== Homo sapiens ZNF443, Zinc finger protein 443 ==

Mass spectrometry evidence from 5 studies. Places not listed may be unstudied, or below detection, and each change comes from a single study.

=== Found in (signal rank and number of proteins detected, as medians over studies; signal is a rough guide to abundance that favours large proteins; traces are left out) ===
- HepG2 cells | #4300 of 7300 (1 study)
- VL-17A cells | #4100 of 6100 (1 study)
- SEM cells | #5600 of 8100 (1 study)
- NCI-H660 cells | #6400 of 9500 (1 study)

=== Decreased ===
- induced hepatocytes vs iPSCs, both control [induced hepatocytes differentiated from human iPSCs in culture vs human induced pluripotent stem cells]: 2.2× (n=5)